Mus musculus Ep400, E1A-binding protein p400 [Q8CHI8]

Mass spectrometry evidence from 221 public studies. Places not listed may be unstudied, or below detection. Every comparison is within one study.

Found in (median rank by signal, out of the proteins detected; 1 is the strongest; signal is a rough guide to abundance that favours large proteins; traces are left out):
* embryo head | no. 610 of 7400 (1 study)
* J774A.1 cells (Mus musculus with Mycobacterium smegmatis) | no. 170 of 430 (1 study)
* mast cells | no. 940 of 6600 (1 study)
* Th17 cells | no. 1100 of 6000 (1 study)
* Hepa 1-6 cells | no. 1300 of 7800 (1 study)
* MIN6 cells | no. 1500 of 8300 (1 study)
* B16-F10 cells | no. 1500 of 7400 (1 study)
* naive CD4+ T cells | no. 1200 of 4500 (1 study)
* spleen B cells | no. 1400 of 5900 (2 studies, 1400 to 1500)
* activated CD4+ T cells | no. 1300 of 4600 (2 studies)
* ML-1 cells | no. 1600 of 7000 (1 study)
* cortical neurons (Mus musculus with West Nile virus) | no. 1400 of 4800 (1 study)
* B cells | no. 1600 of 6000 (3 studies, 430 to 2000)
* cortical neurons | no. 1600 of 6000 (5 studies, 620 to 3800)
* lung tumor | no. 1400 of 4400 (1 study)
* cortical GFP-negative cells | no. 1300 of 3900 (2 studies, 980 to 1600)
* spinal cord macrophages | no. 1900 of 8400 (1 study)
* induced regulatory T cells | no. 1300 of 3800 (1 study)
* dentate gyrus | no. 1500 of 4700 (1 study)
* spermatogonia | no. 1800 of 5900 (2 studies, 1700 to 1900)
* activated B cells | no. 2100 of 7800 (2 studies, 1800 to 2300)
* γδT17 cells | no. 1900 of 6100 (1 study)
* blood progenitor cells | no. 2200 of 8300 (1 study)
* E0771 cells | no. 2000 of 6000 (1 study)
* mIMCD-3 cells | no. 1800 of 4700 (1 study)
* spinal cord stem cell cultures | no. 1900 of 4900 (1 study)
* round spermatids | no. 2200 of 6100 (2 studies, 2100 to 2200)
* head | no. 2200 of 5800 (1 study)
* lymph node T cells | no. 2400 of 7000 (1 study)
* CD4+ T cells | no. 2500 of 7100 (5 studies, 1200 to 4400)
* KP-1 cells | no. 1800 of 3600 (1 study)
* bone marrow inflammatory monocytes | no. 2400 of 6700 (1 study)
* subcutaneous adipose tissue | no. 2800 of 8700 (1 study)
* Neuro-2a cells | no. 2500 of 7200 (2 studies, 1900 to 3200)
* bone marrow pro/pre-B cells | no. 1900 of 4200 (1 study)
* spermatocytes | no. 2500 of 7000 (1 study)
* muscle stem cells | no. 2600 of 6900 (1 study)
* Th2 cells | no. 2600 of 7200 (2 studies, 2300 to 2900)
* MH22a cells | no. 2500 of 6300 (1 study)
* T cells | no. 2500 of 6100 (3 studies, 1300 to 4500)
* neocortex | no. 2300 of 5100 (1 study)
* Hoxb8-FL cells | no. 1600 of 2600 (1 study)
* anterior presomitic mesoderm | no. 2800 of 7500 (1 study)
* MutuDC cells | no. 2600 of 6400 (1 study)
* naive CD8+ T cells | no. 2200 of 4700 (2 studies, 2000 to 2400)
* preMegE bone marrow progenitors | no. 2100 of 4200 (1 study)
* visceral adipose tissue | no. 3000 of 8700 (1 study)
* retina | no. 2500 of 5800 (3 studies, 2300 to 3000)
* preCFU-E bone marrow progenitors | no. 2200 of 4400 (1 study)
* pre-B cells | no. 1800 of 3100 (1 study)
* natural killer cells | no. 2300 of 4600 (1 study)
* AML cells | no. 2500 of 5600 (1 study)
* embryo | no. 2600 of 5700 (1 study)
* bone marrow-derived macrophages | no. 3100 of 7800 (3 studies, 2600 to 4200)
* primary neurons | no. 3400 of 9200 (1 study)
* somites | no. 3100 of 7500 (1 study)
* brown adipose tissue | no. 3200 of 7900 (1 study)
* microglia | no. 3000 of 6700 (6 studies, 1200 to 4200)
* bone marrow monocytes | no. 2300 of 4100 (1 study)
* NIH-3T3 cells | no. 2900 of 6200 (2 studies, 2000 to 3700)
* embryonic fibroblasts | no. 3000 of 6800 (9 studies, middle half 2500 to 3500)
* marginal zone B cells | no. 2600 of 4900 (1 study)
* splenic marginal zone B cells | no. 2600 of 4900 (1 study)
* glomeruli | no. 3600 of 9700 (1 study)
* posterior presomitic mesoderm | no. 3200 of 7400 (1 study)
* J774A.1 cells | no. 2100 of 3200 (2 studies, 120 to 4100)
* retinal progenitor cells | no. 2600 of 4700 (1 study)
* cytotoxic T cells | no. 3100 of 6800 (3 studies, 1500 to 3800)
* pancreatic islets | no. 3500 of 8500 (2 studies, 2100 to 4900)
* embryonic stem cells | no. 2900 of 5500 (16 studies, middle half 2200 to 3100)
* lineage-negative bone marrow cells | no. 2500 of 4000 (1 study)
* CD8+ T cells | no. 3200 of 6700 (9 studies, middle half 2400 to 4000)
* LM3 cells | no. 3000 of 5800 (1 study)
* neuroblastoma tumor | no. 3600 of 8200 (2 studies, 2600 to 4500)
* bone marrow neutrophils | no. 2600 of 4200 (1 study)
* blood myeloid cells | no. 3100 of 6000 (1 study)
* neural retina | no. 3200 of 6200 (2 studies, 2800 to 3600)
* inhibitory forebrain neurons | no. 2500 of 3800 (1 study)
* colon epithelial cells | no. 3500 of 7300 (2 studies, 3200 to 3900)
* KPK cells | no. 2500 of 3700 (1 study)
* gastruloids | no. 3000 of 5000 (1 study)
* colon epithelium (Mus musculus with Citrobacter rodentium) | no. 3300 of 6300 (1 study)
* colon | no. 4000 of 8700 (2 studies, 2100 to 5800)
* immortalized bone marrow-derived macrophages | no. 3100 of 5400 (2 studies, 2000 to 4200)
* testis | no. 4000 of 8500 (4 studies, 2400 to 5600)
* MEF cells | no. 3100 of 5100 (1 study)
* striatum | no. 4100 of 8800 (1 study)
* spinal cord neural stem cells | no. 3200 of 5400 (1 study)
* pluripotent stem cells | no. 3700 of 7000 (1 study)
* N9 microglia | no. 3500 of 6300 (1 study)
* CGR8 cells | no. 3600 of 6000 (1 study)
* NSC-34 cells | no. 3700 of 6300 (1 study)
* LLC cells | no. 3400 of 5500 (1 study)
* thymus | no. 4100 of 7900 (2 studies)
* ovary | no. 3900 of 6900 (2 studies, 2700 to 5000)
* brain | no. 4100 of 7600 (5 studies, 2500 to 5100)
* fibroblasts | no. 3800 of 6400 (2 studies, 2700 to 4900)
* podocytes | no. 4100 of 7400 (1 study)
* embryonic cerebral cortex | no. 3800 of 6200 (2 studies, 3000 to 4500)
* mammary xenograft tumor (Homo sapiens with Mus musculus) | no. 4400 of 8100 (1 study)
* spleen | no. 4400 of 8200 (6 studies, 1800 to 5100)
* preosteoclasts | no. 3800 of 5600 (1 study)
* hippocampus | no. 4300 of 7200 (2 studies, 3800 to 4900)
* kidney | no. 4700 of 8700 (2 studies, 4300 to 5100)
* bone marrow | no. 4400 of 7600 (2 studies, 3900 to 4900)
* cerebral cortex | no. 4800 of 8600 (1 study)
* hippocampal neurons | no. 4700 of 8000 (1 study)
* cerebellum | no. 4100 of 6000 (1 study)
* lung | no. 4400 of 7000 (5 studies, 2400 to 6100)
* diaphragm | no. 4200 of 6100 (1 study)
* hepatoma cells | no. 5000 of 8600 (1 study)
* pancreatic cancer cells | no. 4500 of 7100 (1 study)
* hematopoietic progenitor cells | no. 4400 of 6600 (1 study)
* kidney glomerulus | no. 5100 of 8800 (1 study)
* gonadal adipose tissue | no. 4400 of 6400 (1 study)
* IMG microglial cells | no. 4900 of 7700 (2 studies, 4700 to 5000)
* liver | no. 4900 of 7800 (5 studies, 3200 to 5500)
* intestinal epithelial cells | no. 4800 of 7300 (1 study)
* large intestine | no. 4900 of 7300 (1 study)
* forebrain | no. 5200 of 7600 (1 study)

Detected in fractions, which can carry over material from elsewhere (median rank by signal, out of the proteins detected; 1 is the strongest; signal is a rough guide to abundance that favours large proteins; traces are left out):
* forebrain excitatory neurons, nucleus | no. 240 of 2100 (1 study)
* embryonic stem cells, nuclear extract | no. 480 of 3800 (1 study)
* brain, pericentric heterochromatin | no. 560 of 2800 (1 study)
* early differentiated embryonic stem cells, chromatin | no. 750 of 4200 (1 study)
* pluripotent stem cells, chromatin | no. 960 of 5600 (1 study)
* embryonic stem cells, chromatin | no. 790 of 3500 (5 studies, 730 to 1300)
* epiblast stem cells, chromatin | no. 1000 of 4000 (1 study)
* C2C12 cells, nucleus | no. 1300 of 5800 (1 study)
* embryonic stem cells, nucleus | no. 1200 of 4200 (3 studies, 430 to 1800)

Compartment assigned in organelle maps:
* nucleus | liver
* nuclear chromatin | E14TG2a cells
* chromatin | E14TG2a cells

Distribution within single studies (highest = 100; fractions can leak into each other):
* microglia 100, BV-2 cells 14, cultured microglia 8
* fractions of neural stem cells: nucleus 100, whole 22, cytosol 13

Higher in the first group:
* blastocysts from C57BL/6J female x PWK/PhJ male mice, cultured in vitro from 8-cell embryos vs full-grown oocytes of C57BL/6J female mice; blastocyst vs full-grown oocyte: quantified only in Blastocyst (n=2)
* EpCAM+ colonic epithelial cells sorted from distal colon of C57BL/6 mice; wild-type C. rodentium-attached cells (6 dpi) vs uninfected: 1.3× (n=3)
* mouse embryonic fibroblasts and early iPSC colonies during reprogramming with Yamanaka factors; CYLD-deficient vs wild-type, day 4 of reprogramming: 1.5× (n=3)
* immortalized mouse embryonic fibroblasts; Lonp1 siRNA knockdown vs non-targeting siRNA, both in Clpp knockout cells: quantified only in CLPP KO + LONP1 KD (n=3)
* mouse embryonic stem cell-derived gastruloids; 48 h vs 0 h: 1.5× (n=3)
* intestinal epithelial cells isolated from the colon of mice; wild-type Citrobacter rodentium infection vs uninfected: 1.6× (n=2)
* livers of adult female mice after 24 h fasting; hepatocyte Tsc1 knockout with RagA GTP vs wild type: 2.4× (n=4)
* sorted male germ cells from mouse testis; early pachytene vs zygotene spermatocytes: 1.5× (n=3)

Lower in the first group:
* primary B cells from mouse lymph nodes; activated vs naive: 1.9× (n=3)
* B cells purified from lymph nodes of adult C57BL/6 mice; anti-CD40 (40 h) vs naive: 1.8× (n=3)
* B cells purified from lymph nodes of adult C57BL/6 mice; anti-CD40 + IL-4 (40 h) vs naive: 1.8× (n=3)
* B cells purified from lymph nodes of adult C57BL/6 mice; anti-IgM + IL-4 (40 h) vs naive: 2× (n=3)
* membrane fraction of bone marrow cells from INR leukemic mice co-cultured with bone marrow endothelial cells; Compound 27 Elovl1 inhibitor (7 days) vs vehicle: 4× (n=3)
* brain of C57BL/6J mice; 4 weeks vs 1 week of age: 1.6× (n=9)
* EpCAM+ colonic epithelial cells sorted from distal colon of C57BL/6 mice; C. rodentium-attached vs non-attached cells, wild-type infection at 6 dpi: 1.4× (n=3)
* immortalized mouse embryonic fibroblasts; Clpp knockout vs control, both with non-targeting siRNA: quantified only in control (n=3)
* mouse E14Tg2a embryonic stem cells; serum/LIF steady state vs 2iL ground state: 1.6× (n=3)
* mouse E14Tg2a embryonic stem cells; 2iL to serum/LIF for 7 days vs 2iL: 1.7× (n=3)
* kidney of C57BL/6J mice; 4 weeks vs 1 week of age: 2.1× (n=10)
* mouse kidney medullary (KM) cells; ethanol vs untreated, in wild-type cells: quantified only in WT untreated (n=3)
* mouse kidney medullary (KM) cells; ethanol vs untreated, in Bbs4 knockout cells: quantified only in Bbs4 KO untreated (n=3)
* mouse oocytes and preimplantation embryos; late 2-cell embryo vs late 1-cell embryo: 1.9× (n=3)
* cultured primary mouse mast cells; IgE and IL-4 vs untreated: 2.3× (n=4)
* cultured primary mouse mast cells; IL-4 and IL-33 vs untreated: 1.5× (n=4)
* cultured primary mouse mast cells; IgE, IL-4 and IL-33 vs untreated: 1.6× (n=4)
* oocyte-like cells (mini-oocytes) induced in culture from mouse embryonic stem cells vs fully grown oocytes collected from ovaries of mice; 4F mini-oocytes (day 21) vs in vivo fully grown oocytes: 2.3× (n=3)
* oocyte-like cells (mini-oocytes) induced in culture from mouse embryonic stem cells vs fully grown oocytes collected from ovaries of mice; 8F mini-oocytes (day 21) vs in vivo fully grown oocytes: 2.2× (n=3)

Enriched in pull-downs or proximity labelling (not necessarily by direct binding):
* streptavidin pull-downs of nuclear lysates from mouse embryonic stem cells expressing BASU-tagged constructs; TAF3 reader-BASU pull-down vs nuclear BASU alone: 4.2× (n=4)
* mitotic lysate pellet of metaphase-arrested mouse E14Tg2a embryonic stem cells; flow-sorted mitotic chromosomes vs mitotic lysate pellet: 4.1× (n=3)
* streptavidin pull-downs of biotinylated proteins from nuclei of mouse embryonic stem cells; full-length ZFP57-TurboID pull-down vs TurboID alone: 3.2× (n=4)
* control-antibody and anti-ESRRB chromatin immunoprecipitates from crosslinked mouse E14 embryonic stem cells; anti-ESRRB IP vs control antibody IP, asynchronous cells: quantified only in Asyn ESRRB IP (n=3)
* streptavidin pull-downs from mouse embryonic stem cells expressing a p300 proximity-labelling fusion; biotin-labelled p300 proximity pull-down vs no-biotin control: quantified only in Plus biotin (n=6)
* anti-FLAG pull-downs from nuclear extracts of mouse embryonic stem cells; Flag-SUZ12-L pull-down vs untagged Suz12 knockout: quantified only in SUZ12-L rescue (n=3)
* streptavidin pull-downs from mouse gastruloids expressing a p300 proximity-labelling fusion; biotin-labelled p300 proximity pull-down vs no-biotin control: 7.2× (n=3)
* anti-FLAG pull-downs from hippocampal nuclear extracts of kainic acid-injected 6-week-old mice; NPAS4-FLAG-HA pull-down vs wild-type control pull-down: quantified only in NPAS4 bait (n=3)
* immunoprecipitates from liver nuclear extracts of mice; anti-PER2 immunoprecipitation vs IgG control, wild-type extract: 5× (n=2)
* immunoprecipitates from liver nuclear extracts of mice; anti-PER2 immunoprecipitation from wild-type vs Per1/2 knockout extract: 3.6× (n=2)

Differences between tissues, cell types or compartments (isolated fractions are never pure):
* Mus musculus; GFP-positive interneurons vs GFP-negative cells, both from sham mice: 1.9× lower (n=6)
* fractions of E14 mouse embryonic stem cells; nuclear extract vs cytosolic fraction: quantified only in Nuclear extract (n=2)
* Mus musculus; kidney vs brain: 1.4× lower (n=2)
* Mus musculus nuclear extract; kidney vs liver, ZT4: 2× lower (n=3)
* Mus musculus liver; pericentric heterochromatin vs whole nuclei, liver: 17× higher (n=3)
* Mus musculus; liver vs brain: 1.3× lower (n=2)
* mouse neural stem cells; nucleus vs whole cell input: 4.6× higher (n=4)
* mouse neural stem cells; nucleus vs cytosol: 7.5× higher (n=4)

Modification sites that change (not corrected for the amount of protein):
* S1646 phosphorylation (Q8CHI8): ULK1/ULK2 double knockout mouse embryonic fibroblasts; HBSS starvation (1 h) vs fed DMEM, in ULK1-re-expressing cells: 11× higher (n=5)
* S1650 phosphorylation (Q8CHI8): mouse 3T3-L1 adipocytes differentiated in culture; chronic insulin vs untreated, both insulin-stimulated: 2.6× lower (n=4)
* S1650 phosphorylation (Q8CHI8): mouse 3T3-L1 adipocytes differentiated in culture; dexamethasone vs untreated, both insulin-stimulated: 1.9× lower (n=4)
* S1650 phosphorylation (Q8CHI8): mouse 3T3-L1 adipocytes differentiated in culture; dexamethasone vs untreated, both unstimulated: 2.2× lower (n=4)
* S182 phosphorylation (Q8CHI8): mouse embryonic stem cells grown in SILAC medium; etoposide (0.5 µM, 4 h) vs untreated: 1.8× lower (n=2)
* S2586 phosphorylation (Q8CHI8): mouse embryonic stem cells grown in SILAC medium; etoposide (0.5 µM, 4 h) vs untreated: 1.9× lower (n=2)
* S735 phosphorylation (Q8CHI8): mouse 3T3-L1 adipocytes differentiated in culture; chronic insulin vs untreated, both insulin-stimulated: 2.1× lower (n=4)
* S735 phosphorylation (Q8CHI8): mouse 3T3-L1 adipocytes differentiated in culture; dexamethasone vs untreated, both unstimulated: 1.8× lower (n=4)
* S735 phosphorylation (Q8CHI8): mouse NIH3T3 cell clones stably expressing human Erk1; day 3 vs day 1 after plating, wild-type Erk1: 2.3× lower (n=3)
* S741 phosphorylation (Q8CHI8): mouse Ba/F3 pro-B cells expressing JAK2; ruxolitinib and EPO vs EPO alone, wild-type JAK2: 1.8× higher (n=4)
* S741 phosphorylation (Q8CHI8): mouse Ba/F3 cells expressing FLT3-ITD with the insertion in the juxtamembrane domain; quizartinib (1.5 h) vs untreated: 2.1× lower (n=4)
* S754 phosphorylation (Q8CHI8): mouse 3T3-L1 adipocytes differentiated in culture; chronic insulin vs untreated, both insulin-stimulated: 1.7× lower (n=4)
* S754 phosphorylation (Q8CHI8): mouse Ba/F3 pro-B cells expressing JAK2; EPO vs untreated, wild-type JAK2: 2.1× lower (n=4)
* S754 phosphorylation (Q8CHI8): mouse Ba/F3 pro-B cells expressing JAK2; ruxolitinib and EPO vs EPO alone, wild-type JAK2: 1.9× higher (n=4)
* S850 phosphorylation (UID98222): mouse IB10 embryonic stem cells; 0.1 Gy X-rays vs unirradiated, 0.5 h after irradiation: 1.8× lower (n=6)
* S923 phosphorylation (Q8CHI8): mouse 3T3-L1 adipocytes differentiated in culture; TNF vs untreated, both unstimulated: 2.3× lower (n=4)
* S927 phosphorylation (Q8CHI8): mouse Ba/F3 pro-B cells expressing JAK2 V617F; Ybx1 shRNA knockdown vs non-targeting shRNA: 1.9× higher (n=4)
* T849 phosphorylation (UID133818): mouse IB10 embryonic stem cells; 0.1 Gy X-rays vs unirradiated, 0.5 h after irradiation: 2× lower (n=6)
* T849 phosphorylation (UID133818): mouse IB10 embryonic stem cells; 1 Gy X-rays vs unirradiated, 0.5 h after irradiation: 1.6× lower (n=6)
* T922 phosphorylation (Q8CHI8): mouse Ba/F3 pro-B cells expressing JAK2; JAK2 V617F vs wild-type JAK2, both untreated: 1.6× higher (n=4)
* T922 phosphorylation (Q8CHI8): mouse embryonic stem cells (E14TG2a) differentiated towards epiblast-like cells; 72 h of epiblast-like cell induction vs untreated: 2.4× higher (n=4)
* T944 phosphorylation (Q8CHI8): mouse Ba/F3 pro-B cells expressing JAK2 V617F; Ybx1 shRNA knockdown vs non-targeting shRNA: 2.2× higher (n=4)